**PTR3 (SPS-sensor component PTR3), Saccharomyces cerevisiae [P43606]**

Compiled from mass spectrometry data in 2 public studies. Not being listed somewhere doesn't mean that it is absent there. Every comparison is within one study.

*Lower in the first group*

- oleate vs glucose as carbon source — whole cells of Saccharomyces cerevisiae strain BY4741 — quantified only in glucose (n=4)

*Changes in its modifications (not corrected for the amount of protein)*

- S130 phosphorylation (P43606): nitrogen starvation vs exponential growth, wild type — Saccharomyces cerevisiae wild-type cells grown in synthetic dextrose complete medium — 2x lower (n=6)
- S133 phosphorylation (P43606): nitrogen starvation vs exponential growth, wild type — Saccharomyces cerevisiae wild-type cells grown in synthetic dextrose complete medium — 1.9x lower (n=6)
- S143 phosphorylation (P43606): nitrogen starvation vs exponential growth, wild type — Saccharomyces cerevisiae wild-type cells grown in synthetic dextrose complete medium — 1.8x lower (n=6)
- T137 phosphorylation (P43606): nitrogen starvation vs exponential growth, wild type — Saccharomyces cerevisiae wild-type cells grown in synthetic dextrose complete medium — 1.7x lower (n=6)